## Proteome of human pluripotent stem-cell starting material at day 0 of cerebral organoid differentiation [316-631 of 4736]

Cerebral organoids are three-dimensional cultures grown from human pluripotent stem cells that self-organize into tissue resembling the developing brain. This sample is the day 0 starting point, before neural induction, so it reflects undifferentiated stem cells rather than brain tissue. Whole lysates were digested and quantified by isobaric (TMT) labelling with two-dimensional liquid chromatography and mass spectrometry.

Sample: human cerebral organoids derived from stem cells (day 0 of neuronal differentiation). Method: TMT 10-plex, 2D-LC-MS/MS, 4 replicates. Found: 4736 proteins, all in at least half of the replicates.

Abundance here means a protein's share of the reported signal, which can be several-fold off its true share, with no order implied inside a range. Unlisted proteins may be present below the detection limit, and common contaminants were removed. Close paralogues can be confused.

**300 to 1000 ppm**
Alanine--tRNA ligase, cytoplasmic (AARS1); 3-ketoacyl-CoA thiolase, mitochondrial (ACAA2); Very long-chain specific acyl-CoA dehydrogenase, mitochondrial (ACADVL); Apoptotic chromatin condensation inducer in the nucleus (ACIN1); Cytosolic acyl coenzyme A thioester hydrolase (ACOT7); Actin-related protein 3 (ACTR3); Double-stranded RNA-specific adenosine deaminase (ADAR); Mitochondrial inner membrane m-AAA protease component AFG3L2 (AFG3L2); Adenylate kinase 2, mitochondrial (AK2); Aldo-keto reductase family 1 member B1 (AKR1B1); Delta-1-pyrroline-5-carboxylate synthase (ALDH18A1); Aldehyde dehydrogenase, mitochondrial (ALDH2); Methylmalonate-semialdehyde/malonate-semialdehyde dehydrogenase [acylating], mitochondrial (ALDH6A1); Acidic leucine-rich nuclear phosphoprotein 32 family member E (ANP32E); AP-2 complex subunit alpha-1 (AP2A1).
DNA repair nuclease/redox regulator APEX1 (APEX1); Apoptosis inhibitor 5 (API5); Adipocyte plasma membrane-associated protein (APMAP); Adenine phosphoribosyltransferase (APRT); ADP-ribosylation factor-like protein 3 (ARL3); Actin-related protein 2/3 complex subunit 2 (ARPC2); Asparagine synthetase [glutamine-hydrolyzing] (ASNS); ATPase family AAA domain-containing protein 3A (ATAD3A); Alpha-tubulin N-acetyltransferase 1 (ATAT1); Sodium/potassium-transporting ATPase subunit alpha-1 (ATP1A1); Sodium/potassium-transporting ATPase subunit beta-3 (ATP1B3); ATP synthase F(1) complex subunit gamma, mitochondrial (ATP5F1C); ATP synthase F(0) complex subunit g, mitochondrial (ATP5MG); ATP synthase peripheral stalk subunit b, mitochondrial (ATP5PB); ATP synthase peripheral stalk subunit OSCP, mitochondrial (ATP5PO).
Ataxin-10 (ATXN10); Transcription factor IIIB 90 kDa subunit (BRF1); Basigin (BSG); eIF5-mimic protein 2 (BZW1); Calcyclin-binding protein (CACYBP); Multifunctional protein CAD (CAD); Calumenin (CALU); Cullin-associated NEDD8-dissociated protein 1 (CAND1); Adenylyl cyclase-associated protein 1 (CAP1); F-actin-capping protein subunit beta (CAPZB); Chromobox protein homolog 3 (CBX3); Cell cycle and apoptosis regulator protein 2 (CCAR2); Chloride intracellular channel protein 1 (CLIC1); Clathrin light chain A (CLTA); Coatomer subunit alpha (COPA).
Coatomer subunit beta (COPB1); Coatomer subunit beta' (COPB2); Coronin-1C (CORO1C); Cytochrome c oxidase subunit 4 isoform 1, mitochondrial (COX4I1); Cytochrome c oxidase subunit 5B, mitochondrial (COX5B); Cytochrome c oxidase subunit 6C (COX6C); Cytochrome c oxidase subunit 7A2, mitochondrial (COX7A2); Cellular retinoic acid-binding protein 1 (CRABP1); Cold shock domain-containing protein E1 (CSDE1); Casein kinase II subunit alpha (CSNK2A1/CSNK2A3); Catenin alpha-1 (CTNNA1); Catenin delta-1 (CTNND1); NADH-cytochrome b5 reductase 3 (CYB5R3); Cytochrome c1, heme protein, mitochondrial (CYC1); Cytochrome c (CYCS).
Drebrin (DBN1); Dynactin subunit 1 (DCTN1); Dynactin subunit 2 (DCTN2); Putative hydrolase DDAH2 (DDAH2); ATP-dependent RNA helicase DDX18 (DDX18); Probable ATP-dependent RNA helicase DDX23 (DDX23); Probable ATP-dependent RNA helicase DDX6 (DDX6); Protein DEK (DEK); Dihydrolipoyllysine-residue acetyltransferase component of pyruvate dehydrogenase complex, mitochondrial (DLAT); Dihydrolipoyl dehydrogenase, mitochondrial (DLD); DnaJ homolog subfamily A member 1 (DNAJA1); DnaJ homolog subfamily A member 2 (DNAJA2); DNA (cytosine-5)-methyltransferase 3A (DNMT3A); DNA (cytosine-5)-methyltransferase 3B (DNMT3B); Dihydropyrimidinase-related protein 4 (DPYSL4).
Dihydropyrimidinase-related protein 5 (DPYSL5); Cytoplasmic dynein 1 light intermediate chain 1 (DYNC1LI1); Enoyl-CoA hydratase, mitochondrial (ECHS1); Elongation factor 1-beta (EEF1B2); Elongation factor 1-delta (EEF1D); Eukaryotic translation initiation factor 2 subunit 1 (EIF2S1); Eukaryotic translation initiation factor 2 subunit 3 (EIF2S3/EIF2S3B); Eukaryotic translation initiation factor 3 subunit A (EIF3A); Eukaryotic translation initiation factor 3 subunit B (EIF3B); Eukaryotic translation initiation factor 3 subunit C (EIF3C/EIF3CL); Eukaryotic translation initiation factor 3 subunit E (EIF3E); Eukaryotic translation initiation factor 3 subunit F (EIF3F); Eukaryotic translation initiation factor 3 subunit L (EIF3L); Eukaryotic initiation factor 4A-II (EIF4A2); Eukaryotic initiation factor 4A-III (EIF4A3).
Eukaryotic translation initiation factor 4 gamma 1 (EIF4G1); Eukaryotic translation initiation factor 4 gamma 2 (EIF4G2); Gamma-enolase (ENO2); Enhancer of rudimentary homolog (ERH); Erlin-2 (ERLIN2); Endoplasmic reticulum resident protein 44 (ERP44); Extended synaptotagmin-1 (ESYT1); Electron transfer flavoprotein subunit beta (ETFB); Ezrin (EZR); Acyl-CoA 6-desaturase (FADS2); Phenylalanine--tRNA ligase beta subunit (FARSB); Squalene synthase (FDFT1); Fumarate hydratase, mitochondrial (FH); Filamin-B (FLNB); Far upstream element-binding protein 1 (FUBP1).
Far upstream element-binding protein 3 (FUBP3); Trifunctional purine biosynthetic protein adenosine-3 (GART); ATPase GET3 (GET3); Glutamine--fructose-6-phosphate aminotransferase [isomerizing] 1 (GFPT1); Glycine dehydrogenase (decarboxylating), mitochondrial (GLDC); Lactoylglutathione lyase (GLO1); Glutaredoxin-3 (GLRX3); Glutamate dehydrogenase 1, mitochondrial (GLUD1/GLUD2); GMP synthase [glutamine-hydrolyzing] (GMPS); Guanine nucleotide-binding protein G(s) subunit alpha isoforms XLas (GNAS); Guanine nucleotide-binding protein G(I)/G(S)/G(T) subunit beta-1 (GNB1); Glycerol-3-phosphate dehydrogenase, mitochondrial (GPD2); Gelsolin (GSN); Histone H1.5 (H1-5); Histone H3.1 (H3C1/H3-4).
Trifunctional enzyme subunit beta, mitochondrial (HADHB); Histone deacetylase 2 (HDAC2); Hepatoma-derived growth factor-related protein 3 (HDGFL3); Hydroxymethylglutaryl-CoA synthase, cytoplasmic (HMGCS1); Heterogeneous nuclear ribonucleoprotein H3 (HNRNPH3); Heterogeneous nuclear ribonucleoprotein U-like protein 1 (HNRNPUL1); 3-hydroxyacyl-CoA dehydrogenase type-2 (HSD17B10); Very-long-chain 3-oxoacyl-CoA reductase (HSD17B12); E3 ubiquitin-protein ligase HUWE1 (HUWE1); Isoleucine--tRNA ligase, mitochondrial (IARS2); MICOS complex subunit MIC60 (IMMT); Alpha-internexin (INA); Importin-7 (IPO7); KH domain-containing, RNA-binding, signal transduction-associated protein 1 (KHDRBS1); Kinesin heavy chain isoform 5C (KIF5C).
Kinesin light chain 1 (KLC1); L-lactate dehydrogenase A chain (LDHA); Mitochondrial proton/calcium exchanger protein (LETM1); Vesicular integral-membrane protein VIP36 (LMAN2); Lon protease homolog, mitochondrial (LONP1); Prolow-density lipoprotein receptor-related protein 1 (LRP1); Leucine-rich repeat-containing protein 47 (LRRC47); Microtubule-actin cross-linking factor 1, isoforms 1/2/3/4/5 (MACF1); Protein mago nashi homolog 2 (MAGOHB); Mesencephalic astrocyte-derived neurotrophic factor (MANF); Microtubule-associated protein 2 (MAP2); Microtubule-associated protein RP/EB family member 1 (MAPRE1); Methionine--tRNA ligase, cytoplasmic (MARS1); DNA replication licensing factor MCM2 (MCM2); DNA replication licensing factor MCM7 (MCM7).
Malate dehydrogenase, cytoplasmic (MDH1); Lactadherin (MFGE8); DNA mismatch repair protein Msh2 (MSH2); RNA-binding protein Musashi homolog 1 (MSI1); Cytochrome c oxidase subunit 2 (MT-CO2); Myelin expression factor 2 (MYEF2); Myosin light polypeptide 6 (MYL6); Nascent polypeptide-associated complex subunit alpha (NACA); Nicotinamide phosphoribosyltransferase (NAMPT); Nucleosome assembly protein 1-like 4 (NAP1L4); Asparagine--tRNA ligase, cytoplasmic (NARS1); NADH dehydrogenase [ubiquinone] 1 alpha subcomplex subunit 8 (NDUFA8); NADH-ubiquinone oxidoreductase 75 kDa subunit, mitochondrial (NDUFS1); Protein NipSnap homolog 1 (NIPSNAP1); Neurolysin, mitochondrial (NLN).
NAD(P) transhydrogenase, mitochondrial (NNT); Nucleolar protein 56 (NOP56); Nucleolar protein 58 (NOP58); Vesicle-fusing ATPase (NSF); Cleavage and polyadenylation specificity factor subunit 5 (NUDT21); Nuclear pore complex protein Nup107 (NUP107); Nuclear pore complex protein Nup133 (NUP133); Nuclear pore complex protein Nup155 (NUP155); Nuclear pore complex protein Nup160 (NUP160); Nuclear pore complex protein Nup205 (NUP205); Nucleoporin Nup37 (NUP37); Nuclear pore complex protein Nup93 (NUP93); Nuclear pore complex protein Nup98-Nup96 (NUP98); Protein O-GlcNAcase (OGA); Obg-like ATPase 1 (OLA1).
Dynamin-like GTPase OPA1, mitochondrial (OPA1); Proliferation-associated protein 2G4 (PA2G4); Platelet-activating factor acetylhydrolase IB subunit beta (PAFAH1B1); Poly(rC)-binding protein 1 (PCBP1); Poly(rC)-binding protein 2 (PCBP2); Phosphoenolpyruvate carboxykinase [GTP], mitochondrial (PCK2); Proliferating cell nuclear antigen (PCNA); Prenylcysteine oxidase 1 (PCYOX1); Protein RRP5 homolog (PDCD11); Programmed cell death 6-interacting protein (PDCD6IP); Platelet-derived growth factor receptor beta (PDGFRB); Pyruvate dehydrogenase E1 component subunit alpha, somatic form, mitochondrial (PDHA1); Pyruvate dehydrogenase E1 component subunit beta, mitochondrial (PDHB); Sister chromatid cohesion protein PDS5 homolog B (PDS5B); Phosphatidylethanolamine-binding protein 1 (PEBP1).
ATP-dependent 6-phosphofructokinase, muscle type (PFKM); Profilin (PFN2); Phosphoglycerate mutase 1 (PGAM1); Pinin (PNN); Podocalyxin (PODXL); NADPH--cytochrome P450 reductase (POR); Serine/threonine-protein phosphatase PP1-alpha catalytic subunit (PPP1CA); Serine/threonine-protein phosphatase 2A catalytic subunit alpha isoform (PPP2CA); Serine/threonine-protein phosphatase 2A 65 kDa regulatory subunit A alpha isoform (PPP2R1A); Protein arginine N-methyltransferase 1 (PRMT1); Pre-mRNA-processing factor 19 (PRPF19); Pre-mRNA-processing factor 40 homolog A (PRPF40A); Pre-mRNA-processing factor 6 (PRPF6); Ribose-phosphate pyrophosphokinase 1 (PRPS1); Peroxiredoxin-like 2A (PRXL2A).
Proteasome subunit alpha type-3 (PSMA3); Proteasome subunit alpha type-4 (PSMA4); 26S proteasome regulatory subunit 6A (PSMC3); 26S proteasome regulatory subunit 6B (PSMC4); 26S proteasome regulatory subunit 8 (PSMC5); 26S proteasome regulatory subunit 10B (PSMC6); 26S proteasome non-ATPase regulatory subunit 1 (PSMD1); 26S proteasome non-ATPase regulatory subunit 11 (PSMD11); 26S proteasome non-ATPase regulatory subunit 4 (PSMD4); 26S proteasome non-ATPase regulatory subunit 6 (PSMD6); Paraspeckle component 1 (PSPC1); Poly(U)-binding-splicing factor PUF60 (PUF60); Pyrroline-5-carboxylate reductase 1, mitochondrial (PYCR1); Glutamine--tRNA ligase (QARS1); Ras-related protein Rab-10 (RAB10).
Ras-related protein Rab-11B (RAB11B/RAB11A); Ras-related protein Rab-1A (RAB1A); Ras-related protein Rab-2A (RAB2A); Ras-related protein Rab-6B (RAB6B); Ran-specific GTPase-activating protein (RANBP1); Arginine--tRNA ligase, cytoplasmic (RARS1); RNA-binding protein 14 (RBM14); RNA-binding protein 39 (RBM39); RNA-binding protein 4 (RBM4); Protein RCC2 (RCC2); Reticulocalbin-1 (RCN1); Reticulocalbin-2 (RCN2); Replication protein A 70 kDa DNA-binding subunit (RPA1); Large ribosomal subunit protein eL13 (RPL13); Large ribosomal subunit protein eL14 (RPL14).
Large ribosomal subunit protein eL18 (RPL18); Large ribosomal subunit protein eL21 (RPL21); Large ribosomal subunit protein eL24 (RPL24); Large ribosomal subunit protein uL15 (RPL27A); Large ribosomal subunit protein eL28 (RPL28); Large ribosomal subunit protein eL30 (RPL30); Large ribosomal subunit protein uL18 (RPL5); Large ribosomal subunit protein uL6 (RPL9); Large ribosomal subunit protein P1 (RPLP1); Small ribosomal subunit protein uS11 (RPS14); Small ribosomal subunit protein uS8 (RPS15A); Small ribosomal subunit protein eS17 (RPS17); Small ribosomal subunit protein uS13 (RPS18); Small ribosomal subunit protein uS10 (RPS20); Small ribosomal subunit protein uS12 (RPS23).
Small ribosomal subunit protein eS24 (RPS24); Ubiquitin-ribosomal protein eS31 fusion protein (RPS27A/UBC); Small ribosomal subunit protein eS7 (RPS7); Ribonucleoside-diphosphate reductase large subunit (RRM1); RNA-splicing ligase RtcB homolog (RTCB); RuvB-like 1 (RUVBL1); Scaffold attachment factor B1 (SAFB); Sorting and assembly machinery component 50 homolog (SAMM50); Small COPII coat GTPase SAR1A (SAR1A); Serine--tRNA ligase, cytoplasmic (SARS1); Sterol carrier protein 2 (SCP2); Succinate dehydrogenase [ubiquinone] flavoprotein subunit, mitochondrial (SDHA); Septin-2 (SEPTIN2); Septin-7 (SEPTIN7); Protein SET (SET/SETSIP).
Splicing factor 3A subunit 1 (SF3A1); Splicing factor 3A subunit 3 (SF3A3); Splicing factor 3B subunit 2 (SF3B2); WD40 repeat-containing protein SMU1 (SMU1); U2 small nuclear ribonucleoprotein A' (SNRPA1); Small nuclear ribonucleoprotein Sm D2 (SNRPD2); Small nuclear ribonucleoprotein-associated protein N (SNRPN/SNRPB); NHP2-like protein 1 (SNU13); Signal recognition particle 14 kDa protein (SRP14); Signal recognition particle 9 kDa protein (SRP9); Serrate RNA effector molecule homolog (SRRT); Serine/arginine-rich splicing factor 10 (SRSF10); Translocon-associated protein subunit alpha (SSR1); Hsc70-interacting protein (ST13/ST13P5/ST13P4); Serine/threonine-protein kinase 26 (STK26).
Stathmin (STMN1); Serine-threonine kinase receptor-associated protein (STRAP); Succinate--CoA ligase [ADP-forming] subunit beta, mitochondrial (SUCLA2); Transaldolase (TALDO1); Transcription elongation regulator 1 (TCERG1); Transcription factor A, mitochondrial (TFAM); Transmembrane emp24 domain-containing protein 10 (TMED10); Transmembrane protein 43 (TMEM43); Lamina-associated polypeptide 2, isoform alpha (TMPO); Thymosin beta-4 (TMSB4X); Mitochondrial import receptor subunit TOM70 (TOMM70); DNA topoisomerase 1 (TOP1); Transformer-2 protein homolog alpha (TRA2A); Transformer-2 protein homolog beta (TRA2B); Translin (TSN).
Tubulin alpha-1C chain (TUBA1C); Thioredoxin domain-containing protein 12 (TXNDC12); Splicing factor U2AF 35 kDa subunit (U2AF1); SUMO-conjugating enzyme UBC9 (UBE2I); Ubiquitin-conjugating enzyme E2 N (UBE2N); Nucleolar transcription factor 1 (UBTF); Regulator of nonsense transcripts 1 (UPF1); Cytochrome b-c1 complex subunit 7 (UQCRB); Cytochrome b-c1 complex subunit 1, mitochondrial (UQCRC1); Cytochrome b-c1 complex subunit 2, mitochondrial (UQCRC2); Ubiquitin carboxyl-terminal hydrolase 14 (USP14); Ubiquitin carboxyl-terminal hydrolase 9X (USP9X/USP9Y); Valine--tRNA ligase (VARS1); Synaptic vesicle membrane protein VAT-1 homolog (VAT1); Non-selective voltage-gated ion channel VDAC3 (VDAC3).
WD repeat-containing protein 75 (WDR75).